Title: Bacteroides thetaiotaomicron BT_2094 (TonB-dependent receptor)

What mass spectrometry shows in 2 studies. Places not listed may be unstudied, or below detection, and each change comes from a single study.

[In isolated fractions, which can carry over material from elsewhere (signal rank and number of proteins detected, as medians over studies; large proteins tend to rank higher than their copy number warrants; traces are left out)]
- cultured cells, outer membrane vesicles  #180 of 760 (1 study)
- cultured cells, membranes  #650 of 3200 (1 study)

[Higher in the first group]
- outer membrane vesicles from cultures of Bacteroides thetaiotaomicron VPI-5482; glucose-6-phosphate dehydrogenase (BT1221) deletion vs wild type: 3-fold (n=5)